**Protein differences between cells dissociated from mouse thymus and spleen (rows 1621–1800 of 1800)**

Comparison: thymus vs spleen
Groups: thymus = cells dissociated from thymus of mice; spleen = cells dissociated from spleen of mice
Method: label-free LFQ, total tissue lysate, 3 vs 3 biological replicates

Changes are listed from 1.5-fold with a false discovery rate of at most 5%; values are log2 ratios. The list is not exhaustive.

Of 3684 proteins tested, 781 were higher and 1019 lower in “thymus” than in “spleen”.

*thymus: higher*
Agap2 (Arf-GAP with GTPase, ANK repeat and PH domain-containing protein 2): +0.6, 3/3 agree, q=0.01; Dctn5 (Dynactin subunit 5): +0.6, 3/3 agree, q=0.04; Dcaf7 (DDB1- and CUL4-associated factor 7): +0.6, 3/3 agree, q=0.04; Nherf1 (Na(+)/H(+) exchange regulatory cofactor NHE-RF1): +0.6, 3/3 agree, q=0.0002; Myo9b (Unconventional myosin-IXb): +0.6, 3/3 agree, q=0.001; Myef2 (Myelin expression factor 2): +0.6, 3/3 agree, q=0.008; Pabpc1 (Polyadenylate-binding protein 1): +0.6, 3/3 agree, q=0.0001; Dhx36 (ATP-dependent DNA/RNA helicase DHX36): +0.6, 3/3 agree, q=0.004; Abr (Active breakpoint cluster region-related protein): +0.6, 3/3 agree, q=0.006; Kars1 (Lysine--tRNA ligase): +0.6, 3/3 agree, q=0.0006; Trir (Telomerase RNA component interacting RNase): +0.6, 3/3 agree, q=0.03; Mrps35 (Small ribosomal subunit protein mS35): +0.6, 3/3 agree, q=0.02; Wdr55 (WD repeat-containing protein 55): +0.6, 3/3 agree, q=0.01; Ddx3y (ATP-dependent RNA helicase DDX3Y): +0.6, 3/3 agree, q=0.005; U2af2 (Splicing factor U2AF 65 kDa subunit): +0.6, 3/3 agree, q=0.007; Aimp1 (Aminoacyl tRNA synthase complex-interacting multifunctional protein 1): +0.6, 3/3 agree, q=0.005; Txn (Thioredoxin): +0.6, 3/3 agree, q=0.0003; Oxsr1 (Serine/threonine-protein kinase OSR1): +0.6, 3/3 agree, q=0.03; Usp4 (Ubiquitin carboxyl-terminal hydrolase 4): +0.6, 3/3 agree, q=0.002; Blmh (Bleomycin hydrolase): +0.6, 3/3 agree, q=0.005; Eif4g1 (Eukaryotic translation initiation factor 4 gamma 1): +0.6, 3/3 agree, q=0.0002; Mrps7 (Small ribosomal subunit protein uS7m): +0.6, 3/3 agree, q=0.005; Spn (Leukosialin): +0.6, 3/3 agree, q=0.002; Rala (Ras-related protein Ral-A): +0.6, 3/3 agree, q=0.006; Ubl4a (Ubiquitin-like protein 4A): +0.6, 2/2 agree, q=0.04; Vps4b (Vacuolar protein sorting-associated protein 4B): +0.6, 3/3 agree, q=0.001; Akap12 (A-kinase anchor protein 12): +0.6, 3/3 agree, q=0.002; Mrpl13 (Large ribosomal subunit protein uL13m): +0.6, 3/3 agree, q=0.003; Isoc1 (Isochorismatase domain-containing protein 1): +0.6, 3/3 agree, q=0.002.
Rpl22 (Large ribosomal subunit protein eL22): +0.6, 3/3 agree, q=0.01; Cog3 (Conserved oligomeric Golgi complex subunit 3): +0.6, 3/3 agree, q=0.009; Akt1 (RAC-alpha serine/threonine-protein kinase): +0.6, 3/3 agree, q=0.002; Mat2a (S-adenosylmethionine synthase isoform type-2): +0.6, 3/3 agree, q=0.006; Ciao2b (Cytosolic iron-sulfur assembly component 2B): +0.6, 3/3 agree, q=0.003; Rbm4 (RNA-binding protein 4): +0.6, 3/3 agree, q=0.009; Psmg4 (Proteasome assembly chaperone 4): +0.6, 3/3 agree, q=0.003.

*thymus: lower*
Dcps (m7GpppX diphosphatase): -0.8, 3/3 agree, q=0.0007; Exoc5 (Exocyst complex component 5): -0.8, 2/2 agree, q=0.04; Gtf2i (General transcription factor II-I): -0.8, 3/3 agree, q=0.01; Gcdh (Glutaryl-CoA dehydrogenase, mitochondrial): -0.8, 3/3 agree, q=0.004; Plrg1 (Pleiotropic regulator 1): -0.8, 3/3 agree, q=0.02; Fis1 (Mitochondrial fission 1 protein): -0.8, 3/3 agree, q=0.006; Ass1 (Argininosuccinate synthase): -0.8, 3/3 agree, q=9e-05; Aprt (Adenine phosphoribosyltransferase): -0.8, 3/3 agree, q=0.0009; Usp8 (Ubiquitin carboxyl-terminal hydrolase 8): -0.8, 3/3 agree, q=0.005; Letm1 (Mitochondrial proton/calcium exchanger protein): -0.8, 3/3 agree, q=0.0006; Brcc3 (Lys-63-specific deubiquitinase BRCC36): -0.8, 3/3 agree, q=0.0003; Bola2 (BolA-like protein 2): -0.8, 3/3 agree, q=0.0007; Slc25a12 (Electrogenic aspartate/glutamate antiporter SLC25A12, mitochondrial): -0.8, 3/3 agree, q=0.0005; Gmppb (Mannose-1-phosphate guanylyltransferase catalytic subunit beta): -0.8, 3/3 agree, q=0.0006; Ermp1 (Endoplasmic reticulum metallopeptidase 1): -0.8, 3/3 agree, q=0.0003; Glg1 (Golgi apparatus protein 1): -0.8, 3/3 agree, q=0.0002; Mrps11 (Small ribosomal subunit protein uS11m): -0.8, 3/3 agree, q=0.003; Dimt1 (Dimethyladenosine transferase): -0.8, 3/3 agree, q=0.03; Apmap (Adipocyte plasma membrane-associated protein): -0.8, 3/3 agree, q=0.0002.
Ptgr3 (Prostaglandin reductase-3): -0.7, 3/3 agree, q=0.03; Diaph1 (Protein diaphanous homolog 1): -0.7, 3/3 agree, q=0.0002; Mdh1 (Malate dehydrogenase, cytoplasmic): -0.7, 3/3 agree, q=0.0001; Stk17b (Serine/threonine-protein kinase 17B): -0.7, 3/3 agree, q=0.002; Aldh16a1 (Aldehyde dehydrogenase family 16 member A1): -0.7, 3/3 agree, q=0.0008; Tapbpl (Tapasin-related protein): -0.7, 3/3 agree, q=0.009; Trappc11 (Trafficking protein particle complex subunit 11): -0.7, 3/3 agree, q=0.002; Dennd10 (DENN domain-containing protein 10): -0.7, 3/3 agree, q=0.03; Acsl5 (Long-chain-fatty-acid--CoA ligase 5): -0.7, 3/3 agree, q=0.0003; Huwe1 (E3 ubiquitin-protein ligase HUWE1): -0.7, 3/3 agree, q=0.0003; Colgalt1 (Procollagen galactosyltransferase 1): -0.7, 3/3 agree, q=0.01; Impa1 (Inositol monophosphatase 1): -0.7, 3/3 agree, q=0.02; RTRAF (RNA transcription, translation and transport factor protein): -0.7, 3/3 agree, q=0.002; Arrb2 (Beta-arrestin-2): -0.7, 3/3 agree, q=0.005; Tm9sf2 (Transmembrane 9 superfamily member 2): -0.7, 3/3 agree, q=0.0001; Cd48 (CD48 antigen): -0.7, 3/3 agree, q=0.03; Aldh6a1 (Methylmalonate-semialdehyde/malonate-semialdehyde dehydrogenase [acylating], mitochondrial): -0.7, 3/3 agree, q=0.03; Foxp1 (Forkhead box protein P1): -0.7, 3/3 agree, q=0.04; Pdia6 (Protein disulfide-isomerase A6): -0.7, 3/3 agree, q=0.0008.
Xrcc5 (X-ray repair cross-complementing protein 5): -0.7, 3/3 agree, q=0.001; Pik3c3 (Phosphatidylinositol 3-kinase catalytic subunit type 3): -0.7, 3/3 agree, q=0.01; Q8WUR0 (Protein C19orf12 homolog): -0.7, 3/3 agree, q=0.003; Ndufb8 (NADH dehydrogenase [ubiquinone] 1 beta subcomplex subunit 8, mitochondrial): -0.7, 3/3 agree, q=0.0006; Tomm34 (Mitochondrial import receptor subunit TOM34): -0.7, 3/3 agree, q=0.002; Gys1 (Glycogen [starch] synthase, muscle): -0.7, 2/2 agree, q=0.03; Efhd2 (EF-hand domain-containing protein D2): -0.7, 3/3 agree, q=0.02; Unc13d (Protein unc-13 homolog D): -0.7, 3/3 agree, q=0.004; Osgep (tRNA N6-adenosine threonylcarbamoyltransferase): -0.7, 3/3 agree, q=0.0004; Ppp3cb (Serine/threonine-protein phosphatase 2B catalytic subunit beta isoform): -0.7, 3/3 agree, q=0.003; Mcts1 (Malignant T-cell-amplified sequence 1): -0.7, 3/3 agree, q=0.03; Mtfr1l (Mitochondrial fission regulator 1-like): -0.7, 3/3 agree, q=0.01; Selenoo (Protein adenylyltransferase SelO, mitochondrial): -0.7, 3/3 agree, q=0.002; Hnrnpa3 (Heterogeneous nuclear ribonucleoprotein A3): -0.7, 3/3 agree, q=9e-05; Trappc1 (Trafficking protein particle complex subunit 1): -0.7, 3/3 agree, q=0.01; Fgfr1op2 (FGFR1 oncogene partner 2 homolog): -0.7, 2/2 agree, q=0.03; Bax (Apoptosis regulator BAX): -0.7, 3/3 agree, q=0.0007; Tmpo (Lamina-associated polypeptide 2, isoforms alpha/zeta): -0.7, 3/3 agree, q=0.002; Gne (Bifunctional UDP-N-acetylglucosamine 2-epimerase/N-acetylmannosamine kinase): -0.7, 3/3 agree, q=0.001.
Bcap31 (B-cell receptor-associated protein 31): -0.7, 3/3 agree, q=0.02; Fam162a (Protein FAM162A): -0.7, 3/3 agree, q=0.003; Tor1aip1 (Torsin-1A-interacting protein 1): -0.7, 3/3 agree, q=0.003; Idh1 (Isocitrate dehydrogenase [NADP] cytoplasmic): -0.7, 3/3 agree, q=0.002; Hnrnph2 (Heterogeneous nuclear ribonucleoprotein H2): -0.7, 3/3 agree, q=0.002; Snap29 (Synaptosomal-associated protein 29): -0.7, 3/3 agree, q=0.003; Glb1 (Beta-galactosidase): -0.7, 3/3 agree, q=0.005; Sfxn1 (Sideroflexin-1): -0.7, 3/3 agree, q=0.0003; Crlf3 (Cytokine receptor-like factor 3): -0.7, 3/3 agree, q=0.0003; Nop16 (Nucleolar protein 16): -0.7, 3/3 agree, q=0.01; Wdr1 (WD repeat-containing protein 1): -0.7, 3/3 agree, q=5e-05; Vps36 (Vacuolar protein-sorting-associated protein 36): -0.7, 3/3 agree, q=0.002; Grap (GRB2-related adapter protein): -0.7, 3/3 agree, q=0.003; Rhog (Rho-related GTP-binding protein RhoG): -0.7, 3/3 agree, q=0.0006; Elmo2 (Engulfment and cell motility protein 2): -0.7, 3/3 agree, q=0.004; Hacd3 (Very-long-chain (3R)-3-hydroxyacyl-CoA dehydratase 3): -0.7, 3/3 agree, q=0.007; Armc10 (Armadillo repeat-containing protein 10): -0.7, 3/3 agree, q=0.005; Suclg1 (Succinate--CoA ligase [ADP/GDP-forming] subunit alpha, mitochondrial): -0.7, 3/3 agree, q=0.001; Atp6v1h (V-type proton ATPase subunit H): -0.7, 3/3 agree, q=0.03.
Prdx5 (Peroxiredoxin-5, mitochondrial): -0.7, 3/3 agree, q=0.0001; Slc25a4 (ADP/ATP translocase 1): -0.7, 3/3 agree, q=0.0007; Capza2 (F-actin-capping protein subunit alpha-2): -0.7, 3/3 agree, q=9e-05; Ppcs (Phosphopantothenate--cysteine ligase): -0.7, 3/3 agree, q=0.009; Sqstm1 (Sequestosome-1): -0.7, 3/3 agree, q=0.02; Smndc1 (Survival of motor neuron-related-splicing factor 30): -0.7, 3/3 agree, q=0.007; Tes (Testin): -0.7, 3/3 agree, q=0.0006; Pdk1 ([Pyruvate dehydrogenase (acetyl-transferring)] kinase isozyme 1, mitochondrial): -0.7, 3/3 agree, q=0.01; Rgs10 (Regulator of G-protein signaling 10): -0.7, 3/3 agree, q=0.006; Alox15 (Polyunsaturated fatty acid lipoxygenase ALOX15): -0.7, 3/3 agree, q=0.01; Rsu1 (Ras suppressor protein 1): -0.7, 3/3 agree, q=0.003; Prpsap2 (Phosphoribosyl pyrophosphate synthase-associated protein 2): -0.7, 3/3 agree, q=0.0006; Tmod3 (Tropomodulin-3): -0.7, 3/3 agree, q=0.0002; Srpra (Signal recognition particle receptor subunit alpha): -0.7, 3/3 agree, q=0.02; Gyg1 (Glycogenin-1): -0.7, 3/3 agree, q=0.002; Ndufs2 (NADH dehydrogenase [ubiquinone] iron-sulfur protein 2, mitochondrial): -0.7, 3/3 agree, q=0.02; Hnrnpul2 (Heterogeneous nuclear ribonucleoprotein U-like protein 2): -0.7, 3/3 agree, q=0.0003; Adprs (ADP-ribosylhydrolase ARH3): -0.7, 3/3 agree, q=0.0004; Nudt16 (U8 snoRNA-decapping enzyme): -0.7, 3/3 agree, q=0.0005.
Arhgap27 (Rho GTPase-activating protein 27): -0.7, 3/3 agree, q=0.01; Tcea1 (Transcription elongation factor A protein 1): -0.7, 3/3 agree, q=0.0001; Tbc1d17 (TBC1 domain family member 17): -0.6, 2/2 agree, q=0.02; Gm2a (Ganglioside GM2 activator): -0.6, 3/3 agree, q=0.008; Vps33b (Vacuolar protein sorting-associated protein 33B): -0.6, 3/3 agree, q=0.004; Ak2 (Adenylate kinase 2, mitochondrial): -0.6, 3/3 agree, q=0.004; Ech1 (Delta(3,5)-Delta(2,4)-dienoyl-CoA isomerase, mitochondrial): -0.6, 3/3 agree, q=0.002; Ndufv2 (NADH dehydrogenase [ubiquinone] flavoprotein 2, mitochondrial): -0.6, 3/3 agree, q=0.003; Rcc2 (Protein RCC2): -0.6, 3/3 agree, q=0.02; Pigu (GPI-anchor transamidase component PIGU): -0.6, 3/3 agree, q=0.01; Babam2 (BRISC and BRCA1-A complex member 2): -0.6, 3/3 agree, q=0.01; Cs (Citrate synthase, mitochondrial): -0.6, 3/3 agree, q=0.0003; Myl3 (Myosin light chain 3): -0.6, 3/3 agree, q=0.002; Tom1 (Target of Myb1 membrane trafficking protein): -0.6, 3/3 agree, q=0.009; Sumo1 (Small ubiquitin-related modifier 1): -0.6, 3/3 agree, q=0.0007; Pdk3 ([Pyruvate dehydrogenase (acetyl-transferring)] kinase isozyme 3, mitochondrial): -0.6, 3/3 agree, q=0.01; Sec61a1/Sec61a2 (Protein transport protein Sec61 subunit alpha isoform 1): -0.6, 3/3 agree, q=0.02; Cnp (2',3'-cyclic-nucleotide 3'-phosphodiesterase): -0.6, 3/3 agree, q=0.0004; Mecr (Enoyl-[acyl-carrier-protein] reductase, mitochondrial): -0.6, 3/3 agree, q=0.02.
Abi1 (Abl interactor 1): -0.6, 3/3 agree, q=0.002; Oat (Ornithine aminotransferase, mitochondrial): -0.6, 3/3 agree, q=0.009; Park7 (Parkinson disease protein 7 homolog): -0.6, 3/3 agree, q=0.008; Ripk1 (Receptor-interacting serine/threonine-protein kinase 1): -0.6, 3/3 agree, q=0.007; Ctps2 (CTP synthase 2): -0.6, 3/3 agree, q=0.004; Api5 (Apoptosis inhibitor 5): -0.6, 3/3 agree, q=0.0005; Apbb1ip (Amyloid beta A4 precursor protein-binding family B member 1-interacting protein): -0.6, 3/3 agree, q=0.004; Dnajb11 (DnaJ homolog subfamily B member 11): -0.6, 3/3 agree, q=0.0009; Etfb (Electron transfer flavoprotein subunit beta): -0.6, 3/3 agree, q=0.0003; Erh (Enhancer of rudimentary homolog): -0.6, 3/3 agree, q=0.006; Dus3l (tRNA-dihydrouridine(47) synthase [NAD(P)(+)]-like): -0.6, 3/3 agree, q=0.006; Ndufs8 (NADH dehydrogenase [ubiquinone] iron-sulfur protein 8, mitochondrial): -0.6, 3/3 agree, q=0.01; Sh3glb1 (Endophilin-B1): -0.6, 3/3 agree, q=0.01; Naa35 (N-alpha-acetyltransferase 35, NatC auxiliary subunit): -0.6, 3/3 agree, q=0.03; Trmt6 (tRNA (adenine(58)-N(1))-methyltransferase non-catalytic subunit TRM6): -0.6, 2/2 agree, q=0.03; Gmip (GEM-interacting protein): -0.6, 3/3 agree, q=0.001; Hnrnpul1 (Heterogeneous nuclear ribonucleoprotein U-like protein 1): -0.6, 3/3 agree, q=0.0001; Nif3l1 (NIF3-like protein 1): -0.6, 3/3 agree, q=0.001; Fh (Fumarate hydratase, mitochondrial): -0.6, 3/3 agree, q=0.0003.
Ap1g2 (AP-1 complex subunit gamma-like 2): -0.6, 3/3 agree, q=0.02; Birc6 (Dual E2 ubiquitin-conjugating enzyme/E3 ubiquitin-protein ligase BIRC6): -0.6, 3/3 agree, q=0.002; Faah (Fatty-acid amide hydrolase 1): -0.6, 3/3 agree, q=0.006; Uqcrh (Cytochrome b-c1 complex subunit 6, mitochondrial): -0.6, 3/3 agree, q=0.02; Tmed2 (Transmembrane emp24 domain-containing protein 2): -0.6, 3/3 agree, q=0.001; Cndp2 (Cytosolic non-specific dipeptidase): -0.6, 3/3 agree, q=0.0004; Ggact (Gamma-glutamylaminecyclotransferase): -0.6, 3/3 agree, q=0.02; Heatr5b (HEAT repeat-containing protein 5B): -0.6, 3/3 agree, q=0.01; Ago1 (Protein argonaute-1): -0.6, 3/3 agree, q=0.004; Timm8a1 (Mitochondrial import inner membrane translocase subunit Tim8 A): -0.6, 3/3 agree, q=0.005; Qtrt1 (Queuine tRNA-ribosyltransferase catalytic subunit 1): -0.6, 2/2 agree, q=0.01.